Title: Estrone

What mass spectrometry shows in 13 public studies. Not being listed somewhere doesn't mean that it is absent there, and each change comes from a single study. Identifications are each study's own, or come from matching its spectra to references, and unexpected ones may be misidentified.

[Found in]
blood plasma (Homo sapiens): 2 studies
pancreas (Homo sapiens): 1 study
blood (Homo sapiens): 1 study
pancreatic cyst fluid (Homo sapiens): 1 study
esophagus (Homo sapiens): 1 study
hepatic portal vein serum (Macaca fascicularis): 1 study
placenta (Mus musculus): 1 study
small intestine contents (Mus musculus): 1 study
adrenal gland (Rattus norvegicus): 1 study
liver (Rattus norvegicus): 1 study
blood plasma (Rattus norvegicus): 1 study
placenta (Rattus norvegicus): 1 study
fetal liver (Rattus norvegicus): 1 study
fetal brain (Rattus norvegicus): 1 study
amniotic fluid (Rattus norvegicus): 1 study
cerebral cortex (Rattus norvegicus): 1 study
blood plasma (Tamiasciurus hudsonicus): 1 study